**Triticum aestivum Heat shock 70 kDa protein mitochondrial (A0A3B6KKG9)**

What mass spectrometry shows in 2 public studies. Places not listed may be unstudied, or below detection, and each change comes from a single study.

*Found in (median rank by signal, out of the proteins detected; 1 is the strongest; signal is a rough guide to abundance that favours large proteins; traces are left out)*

• root; no. 340 of 6100 (1 study)
• leaf; no. 2500 of 4100 (1 study)

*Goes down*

• drought (20% PEG-6000, 8 days) vs control — leaves of hydroponically grown wheat seedlings (cultivar Leningradskaya 6) — 1.6x (n=3)